Arabidopsis thaliana At4g37090 (Uncharacterized protein) [AT4G37090]

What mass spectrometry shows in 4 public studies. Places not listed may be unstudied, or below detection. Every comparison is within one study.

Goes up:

• 150 mM NaCl for 2 days vs untreated, in Col-0 [seedlings of Arabidopsis thaliana Col-0]: 2.2x (n=3)

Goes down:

• nitrogen starvation vs control with nitrogen [Arabidopsis thaliana Col-0 plants]: 7.2x (n=4)

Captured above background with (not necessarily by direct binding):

• histone H2B-TurboID pull-down vs nuclear TurboID-YFP control [biotin-labelled streptavidin pull-downs from transgenic Arabidopsis thaliana seedlings expressing nuclear TurboID-YFP]: 2.5x (n=3)

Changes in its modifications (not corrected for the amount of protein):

• S104 and/or S106 phosphorylation (AT4G37090): phosphite vs phosphate-starved [Arabidopsis thaliana suspension cell cultures]: 9x higher (n=3)